Xrcc6 (X-ray repair cross complementing 6), Rattus norvegicus

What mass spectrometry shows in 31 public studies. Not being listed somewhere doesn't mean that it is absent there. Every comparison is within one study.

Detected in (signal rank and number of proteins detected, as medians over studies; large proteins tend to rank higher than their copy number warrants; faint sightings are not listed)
thymus	rank 730 of 3800 (1 study)
neurointermediate lobe of pituitary	rank 1200 of 7400 (2 studies, 820 to 1600)
heart primordium	rank 1400 of 7200 (1 study)
INS-1 cells	rank 1300 of 5000 (1 study)
cultured neuronal cells	rank 1600 of 6300 (1 study)
primitive heart tube	rank 1800 of 7100 (1 study)
NR8383 cells	rank 1800 of 6000 (1 study)
PC12 cells	rank 1500 of 3700 (2 studies, 1300 to 1600)
R28 cells	rank 1600 of 4200 (1 study)
INS-1E cells	rank 2700 of 10000 (1 study)
astrocytes	rank 1700 of 3700 (1 study)
liver	rank 2000 of 5200 (2 studies, 950 to 3100)
oligodendrocyte precursor cells	rank 1700 of 3400 (1 study)
kidney	rank 2900 of 7600 (2 studies, 2600 to 3300)
prostate	rank 2200 of 3900 (1 study)
bone marrow mesenchymal stromal cells	rank 3100 of 7300 (1 study)
trigeminal ganglion	rank 2500 of 4800 (1 study)
spinal cord	rank 3100 of 6700 (2 studies, 2800 to 3400)
Sertoli cells	rank 2600 of 4400 (1 study)
kidney tubules	rank 3000 of 5900 (1 study)
glomerulus	rank 3100 of 6200 (1 study)
medial prefrontal cortex	rank 3100 of 4500 (1 study)
cardiomyocytes	rank 3600 of 5500 (1 study)
hippocampus	rank 4400 of 8000 (3 studies, 2900 to 5300)
frontal cortex	rank 4100 of 6700 (1 study)
right atrium	rank 3800 of 5700 (1 study)
left atrium	rank 3900 of 5600 (1 study)

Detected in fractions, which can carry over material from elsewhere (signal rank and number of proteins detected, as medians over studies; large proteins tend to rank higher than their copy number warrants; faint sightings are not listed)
INS-1E cells, cytoplasm	rank 1900 of 6800 (1 study)
INS-1E cells, membranes	rank 2600 of 9300 (1 study)

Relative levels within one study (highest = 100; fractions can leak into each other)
fractions of INS-1E cells: cytoplasm 100, whole 62, membranes 57, nucleus 28

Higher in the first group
Tbx18 transduction vs GFP transduction, in neonatal rat ventricular myocytes in culture: 1.3× (n=5)

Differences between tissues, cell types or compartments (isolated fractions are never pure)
nucleus vs total lysate, in Rattus norvegicus INS-1E cells: 2.3× lower (n=3)